== Homo sapiens DNAJC5, DnaJ homolog subfamily C member 5 (entries 1 to 237 of 712) ==

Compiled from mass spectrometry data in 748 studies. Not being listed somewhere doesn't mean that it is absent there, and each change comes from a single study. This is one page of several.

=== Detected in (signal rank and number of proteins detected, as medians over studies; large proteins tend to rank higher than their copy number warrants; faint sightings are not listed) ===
- microglia — rank 430 of 7200 (1 study)
- iPSC-derived retinal pigment epithelium — rank 460 of 7600 (1 study)
- temporal cortex — rank 410 of 4800 (2 studies, 380 to 450)
- prefrontal cortex — rank 580 of 5000 (2 studies, 210 to 940)
- bile duct — rank 560 of 4600 (1 study)
- premotor cortex — rank 530 of 3700 (1 study)
- cerebellum — rank 540 of 3700 (5 studies, 250 to 1500)
- cerebral cortex — rank 690 of 5500 (5 studies, 320 to 1500)
- occipital cortex — rank 580 of 3800 (1 study)
- temporal lobe — rank 610 of 3800 (1 study)
- 3D bone model — rank 590 of 3300 (1 study)
- neutrophils — rank 620 of 3000 (5 studies, 360 to 1900)
- olfactory bulb — rank 650 of 3000 (2 studies, 620 to 680)
- substantia nigra — rank 670 of 3200 (4 studies, 240 to 2800)
- frontal cortex — rank 710 of 3700 (5 studies, 280 to 1200)
- OVCAR-3 cells — rank 1100 of 7300 (1 study)
- iris — rank 680 of 2800 (1 study)
- telencephalic organoids — rank 1000 of 5900 (1 study)
- parietal cortex — rank 840 of 3700 (1 study)
- SQ20B cells — rank 820 of 3200 (1 study)
- semen — rank 610 of 1800 (1 study)
- pluripotent stem cell-derived neurons — rank 930 of 4100 (1 study)
- blood neutrophils — rank 920 of 3900 (8 studies, middle half 630 to 1400)
- N/TERT-1 keratinocytes — rank 1200 of 6900 (1 study)
- pheochromocytoma cells — rank 900 of 3600 (1 study)
- cerebellar cortex — rank 580 of 1500 (1 study)
- retina — rank 960 of 4100 (2 studies, 670 to 1300)
- JSQ-3 cells — rank 880 of 3300 (1 study)
- hTERT-BJ-5ta fibroblasts — rank 770 of 2300 (1 study)
- HEK293T cells (Homo sapiens with Severe acute respiratory syndrome coronavirus 2) — rank 1200 of 5200 (1 study)
- meninges — rank 800 of 2400 (1 study)
- MCF7-TR cells — rank 580 of 1300 (1 study)
- neurons — rank 1200 of 5800 (1 study)
- brainstem — rank 1100 of 4000 (1 study)
- sperm — rank 1000 of 3600 (6 studies, 490 to 1900)
- double-positive cells — rank 1300 of 5800 (1 study)
- 451Lu cells — rank 1100 of 4000 (1 study)
- bone marrow — rank 1100 of 3800 (2 studies, 330 to 1800)
- seminal plasma — rank 490 of 780 (1 study)
- Ewing sarcoma cells — rank 1500 of 7300 (1 study)
- amygdala — rank 730 of 1700 (1 study)
- cortical organoids — rank 1200 of 4800 (3 studies, 1200 to 1700)
- patient-derived tumoroids — rank 1400 of 6600 (1 study)
- THP-1 macrophages — rank 1200 of 4800 (6 studies, 710 to 2200)
- QH cells — rank 1100 of 3500 (1 study)
- hepatic stellate cells — rank 1500 of 6400 (1 study)
- hippocampus — rank 1200 of 4100 (4 studies, 150 to 2100)
- CuFi-5 cells — rank 1200 of 3700 (1 study)
- PNT1A cells — rank 1400 of 5300 (1 study)
- HepAD38 cells — rank 1300 of 4400 (1 study)
- dentate gyrus — rank 1400 of 4900 (1 study)
- retinal pigment epithelium — rank 1700 of 7100 (1 study)
- brain — rank 1400 of 4900 (4 studies, 420 to 4100)
- bronchial epithelial cells (Homo sapiens with Severe acute respiratory syndrome-related coronavirus) — rank 1500 of 5400 (1 study)
- high-grade glioma — rank 1300 of 4600 (1 study)
- SCC61 cells — rank 1100 of 3300 (1 study)
- iPSC-derived astrocytes (Homo sapiens with JC polyomavirus) — rank 1700 of 7600 (1 study)
- white matter — rank 1300 of 4100 (2 studies, 890 to 1700)
- intracellular in epithelial cells (Pseudomonas aeruginosa with Homo sapiens) — rank 1300 of 4200 (1 study)
- midbrain organoids — rank 1400 of 4400 (2 studies, 710 to 2100)
- pelvis — rank 1600 of 5400 (1 study)
- valve interstitial cells — rank 1900 of 7600 (1 study)
- temporal artery — rank 1400 of 4200 (1 study)
- skin mast cells — rank 1200 of 2900 (1 study)
- proximal tubular epithelial cells — rank 1700 of 6400 (1 study)
- HBEC3-KT cells — rank 1500 of 4600 (1 study)
- occipital artery — rank 1400 of 4200 (1 study)
- iPSC-derived midbrain dopaminergic neurons — rank 1800 of 6800 (2 studies)
- monocyte-derived macrophages — rank 1700 of 5700 (6 studies, 860 to 2300)
- adrenal gland — rank 1600 of 4900 (2 studies, 1500 to 1700)
- amniotic fluid cells — rank 1200 of 2700 (1 study)
- gastric cancer cell lines — rank 1900 of 7500 (1 study)
- ERα-CALUX cells — rank 1500 of 4700 (1 study)
- 3D intestinal model — rank 740 of 1100 (1 study)
- bronchial epithelial cells (Homo sapiens with Severe acute respiratory syndrome coronavirus 2) — rank 1700 of 5400 (1 study)
- KGN cells — rank 1500 of 4100 (3 studies, 1500 to 2200)
- granulosa cells — rank 1500 of 4000 (2 studies, 670 to 2200)
- MEL202 R625G-DEG cells — rank 2100 of 7900 (1 study)
- SEM cells — rank 2100 of 8100 (1 study)
- liver sinusoidal endothelial cells — rank 1900 of 6800 (1 study)
- kidney tubular epithelial cells — rank 2200 of 9200 (1 study)
- urine — rank 1100 of 2300 (1 study)
- astrocytes (Homo sapiens with Human immunodeficiency virus 1 with Severe acute respiratory syndrome coronavirus 2) — rank 1800 of 5600 (1 study)
- KM12L4a cells — rank 1800 of 5600 (1 study)
- low-density neutrophils — rank 1300 of 3200 (1 study)
- dermal fibroblasts — rank 1800 of 5700 (7 studies, 790 to 4000)
- TT cells — rank 2100 of 8100 (1 study)
- THP-1 cells — rank 1800 of 5500 (14 studies, middle half 1400 to 2100)
- differentiated neural progenitor cells — rank 1800 of 5900 (1 study)
- DKFZ-BT66 cells — rank 1800 of 5700 (1 study)
- sputum — rank 1100 of 2200 (2 studies, 860 to 1400)
- iPSC-derived midbrain progenitor cells — rank 2000 of 6700 (1 study)
- paraganglioma — rank 1400 of 3500 (1 study)
- keratinocytes — rank 1500 of 3900 (4 studies, 1100 to 3000)
- OV231 cells — rank 2100 of 7200 (1 study)
- SU.86.86 cells — rank 2200 of 7900 (1 study)
- OMM2.3 cells — rank 1400 of 3300 (1 study)
- astrocytes (Homo sapiens with Severe acute respiratory syndrome coronavirus 2) — rank 1800 of 5600 (1 study)
- iPSC-derived astrocytes — rank 2000 of 6800 (3 studies, 1600 to 2500)
- MCF7 and T47D cells — rank 2100 of 7400 (1 study)
- pancreatic tumor epithelium — rank 1400 of 3200 (1 study)
- OKF6/TERT1 cells — rank 1600 of 4100 (1 study)
- BT-20 cells — rank 2200 of 8100 (1 study)
- PSN1 cells — rank 2400 of 8900 (1 study)
- ABC-1 cells — rank 1400 of 3300 (1 study)
- MUTZ-3 cells — rank 1600 of 4200 (1 study)
- olfactory mucosa — rank 1500 of 3300 (1 study)
- LNCaP AI cells — rank 2100 of 6700 (1 study)
- entorhinal cortex — rank 1800 of 4800 (1 study)
- WM239A cells — rank 2200 of 7200 (1 study)
- COR-L24 cells — rank 2400 of 8500 (1 study)
- HFE145 cells — rank 1200 of 2400 (1 study)
- blood — rank 1500 of 3400 (1 study)
- meibomian gland carcinoma cells — rank 1600 of 3800 (1 study)
- macrophages — rank 1600 of 3900 (1 study)
- pancreatic tumor — rank 2300 of 8200 (2 studies, 1500 to 3100)
- glioblastoma stem cells — rank 1300 of 2500 (1 study)
- Hs 578T cells — rank 2000 of 5800 (1 study)
- monocytes (Homo sapiens with Zika virus) — rank 1400 of 2800 (1 study)
- urothelial tumor cells — rank 1600 of 3700 (1 study)
- muscle-tendon tissue — rank 1400 of 3000 (1 study)
- urinary bladder — rank 1800 of 4600 (1 study)
- DLD-1 cells — rank 2500 of 8900 (3 studies, 2300 to 6000)
- uterine fluid — rank 1300 of 2400 (1 study)
- BLM cells — rank 2300 of 7700 (1 study)
- SK-OV-3 cells — rank 1600 of 3900 (2 studies, 1600 to 1700)
- Huh7 xenograft tumor (Homo sapiens with Mus musculus) — rank 1800 of 4400 (1 study)
- HPAF-II cells — rank 1700 of 3800 (2 studies, 1600 to 1700)
- limbal epithelial stem cells — rank 1700 of 4100 (1 study)
- pancreatic cancer cells — rank 2100 of 6300 (1 study)
- metastatic pancreatic ductal adenocarcinoma tumor — rank 2300 of 7000 (1 study)
- bone marrow stromal cells — rank 1100 of 1600 (1 study)
- pancreatic neuroendocrine neoplasm — rank 2300 of 7000 (1 study)
- CA1 region of hippocampus — rank 2000 of 5300 (1 study)
- esophagus — rank 1200 of 1900 (1 study)
- adipose tissue mast cells — rank 1500 of 3000 (1 study)
- cerebral organoids — rank 2100 of 6100 (6 studies, 1500 to 4600)
- urothelial tumoroids — rank 1700 of 3800 (1 study)
- THP-1 cells (Homo sapiens with Mycobacterium marinum) — rank 1500 of 3100 (1 study)
- WaGa cells (Homo sapiens with Merkel cell polyomavirus) — rank 1700 of 4000 (1 study)
- placenta barrier model — rank 2300 of 7000 (1 study)
- BxPC-3 cells — rank 1600 of 3300 (3 studies, 1200 to 1600)
- bronchial epithelial cells — rank 1900 of 4600 (2 studies, 1600 to 2100)
- astrocytes — rank 2100 of 5600 (1 study)
- C-28/I2 cells — rank 1700 of 3800 (1 study)
- SW480 cells — rank 2500 of 7900 (3 studies, 1600 to 3100)
- T-REx-293 cells — rank 2300 of 7100 (2 studies, 2200 to 2500)
- Huh7 cells (Homo sapiens with MERS coronavirus) — rank 2300 of 6900 (1 study)
- coronary artery endothelial cells — rank 1600 of 3100 (1 study)
- colon — rank 2100 of 5600 (2 studies, 2000 to 2200)
- SGBS preadipocytes — rank 1400 of 2600 (1 study)
- lung microvascular endothelial cells — rank 1900 of 4600 (1 study)
- GAMG cells — rank 2400 of 7000 (2 studies, 2200 to 2500)
- vertebra — rank 2100 of 5700 (1 study)
- medulla oblongata — rank 1500 of 2900 (1 study)
- SK-MEL-147 cells — rank 2500 of 8000 (1 study)
- peripheral blood mononuclear cells — rank 2300 of 6300 (3 studies, 1900 to 3500)
- MRC-5 cells (Homo sapiens with Simian adenovirus Y25 with Severe acute respiratory syndrome coronavirus 2) — rank 2200 of 5900 (1 study)
- coronary artery smooth muscle cells — rank 1800 of 3800 (1 study)
- HMy2.C1R cells — rank 2500 of 7700 (1 study)
- OCI-AML2 cells — rank 2100 of 5200 (2 studies)
- A673 cells — rank 2300 of 6300 (1 study)
- MDA-MB-231 cells — rank 2200 of 5700 (17 studies, middle half 1900 to 3100)
- OCI-AML3 cells — rank 1800 of 4100 (3 studies, 1300 to 2900)
- femoral artery — rank 1700 of 3600 (1 study)
- iPSC-derived cortical neurons — rank 2100 of 5500 (2 studies, 730 to 3500)
- lung — rank 2700 of 8800 (3 studies, 2700 to 3900)
- SNU-C5 cells (Homo sapiens with Escherichia coli) — rank 2800 of 9100 (1 study)
- MRC-5 cells — rank 2000 of 4700 (2 studies, 1900 to 2100)
- monocytes — rank 1600 of 2900 (2 studies, 1300 to 1900)
- foreskin fibroblasts — rank 2500 of 7200 (1 study)
- SK-MEL-28 cells — rank 2400 of 7000 (2 studies, 1900 to 3000)
- PL-21 cells — rank 2200 of 5700 (1 study)
- craniopharyngioma — rank 1800 of 3600 (1 study)
- right atrial appendage — rank 1900 of 3900 (1 study)
- lentoid bodies — rank 2800 of 8700 (1 study)
- IMR-90 cells — rank 2600 of 7500 (1 study)
- skin — rank 2200 of 5200 (1 study)
- SNU-C5 cells — rank 2700 of 8000 (1 study)
- U-87 MG cells — rank 2600 of 7400 (1 study)
- PLB-985 cells — rank 2300 of 5900 (1 study)
- colorectal cancer organoids — rank 2400 of 6200 (3 studies, 1700 to 3400)
- Hs 766T cells — rank 1600 of 2700 (1 study)
- skeletal muscle myotubes — rank 1800 of 3600 (1 study)
- mesenchymal stem cells — rank 1700 of 3000 (2 studies, 1100 to 2200)
- NB4 cells — rank 2100 of 4900 (2 studies, 1500 to 2700)
- meningioma — rank 1400 of 2100 (1 study)
- BeWo b30 cells — rank 1900 of 4000 (1 study)
- GSC456 glioblastoma stem cells — rank 2500 of 7000 (1 study)
- intestine — rank 1400 of 2200 (1 study)
- dermal lymphatic endothelial cells — rank 2100 of 4600 (1 study)
- liver spheroids — rank 2400 of 5900 (1 study)
- EBC-1 cells — rank 2200 of 5000 (2 studies, 1200 to 3200)
- dermal microvascular endothelial cells — rank 2500 of 6500 (1 study)
- Mono-Mac-6 cells — rank 2400 of 6000 (1 study)
- brown adipocytes — rank 1700 of 3100 (1 study)
- pericytes (Homo sapiens with Severe acute respiratory syndrome coronavirus 2) — rank 2500 of 6500 (1 study)
- U251 cells — rank 2100 of 4500 (2 studies, 1500 to 2700)
- MOLM-13 cells — rank 2200 of 4800 (2 studies, 1600 to 2800)
- HL-60 cells — rank 2400 of 5700 (3 studies, 970 to 3000)
- SW1990 cells — rank 2600 of 7000 (1 study)
- MKN45 cells — rank 1600 of 2400 (1 study)
- SKM-1 cells — rank 2500 of 6000 (1 study)
- ARPE-19 cells — rank 2600 of 6600 (2 studies, 2300 to 2800)
- HMEC-1 cells — rank 1800 of 3300 (1 study)
- 2-cell embryo — rank 2500 of 6100 (1 study)
- dorsolateral prefrontal cortex — rank 1700 of 2800 (1 study)
- stem cell-derived islets — rank 2200 of 4700 (1 study)
- SF188 cells — rank 1700 of 2800 (1 study)
- myotubes — rank 2200 of 4800 (1 study)
- RPE-1 cells — rank 2200 of 4600 (1 study)
- RKO cells — rank 2700 of 7100 (4 studies, 2500 to 3100)
- PEO1 cells — rank 2600 of 6300 (1 study)
- podocytes — rank 1800 of 2900 (1 study)
- pericytes (Homo sapiens with Human immunodeficiency virus 1 with Severe acute respiratory syndrome coronavirus 2) — rank 2700 of 6500 (1 study)
- PANC-1 cells — rank 2900 of 7800 (3 studies, 2700 to 4100)
- skin-derived mast cells — rank 2100 of 4100 (1 study)
- Merkel cell carcinoma xenograft tumor (Homo sapiens with Mus musculus) — rank 3400 of 11000 (1 study)
- HFFF2 cells — rank 2700 of 6700 (1 study)
- aortic valve — rank 2100 of 3800 (1 study)
- iPSC-derived cardiomyocytes — rank 2600 of 6000 (3 studies, 1700 to 4100)
- ACH-3P cells — rank 1700 of 2600 (1 study)
- mature monocyte-derived dendritic cells (Homo sapiens with human herpesvirus 1) — rank 2000 of 3800 (1 study)
- HBLAK cells — rank 1600 of 2400 (1 study)
- MOLT-4 cells — rank 2600 of 6100 (1 study)
- head and neck squamous cell carcinoma tumor — rank 3200 of 9200 (1 study)
- neural progenitor cells — rank 2700 of 6700 (2 studies, 1100 to 4300)
- bladder cancer cell lines — rank 2300 of 4900 (1 study)
- leukemic stem/progenitor cells — rank 3000 of 7800 (1 study)
- hepatocytes — rank 2400 of 5100 (3 studies, 2300 to 3400)
- A375 cells — rank 2600 of 6100 (7 studies, 1700 to 5500)
- Tig120 fibroblasts — rank 2000 of 3500 (1 study)
- jejunal mucosa — rank 2700 of 6400 (1 study)
- MCF10A cells — rank 2700 of 6300 (5 studies, 1900 to 5800)
- iPSC-derived neural cells — rank 3100 of 8300 (1 study)
- pancreatic islets — rank 2300 of 4700 (3 studies, 1300 to 2900)
- Caco-2 cells — rank 2400 of 5200 (5 studies, 1700 to 3500)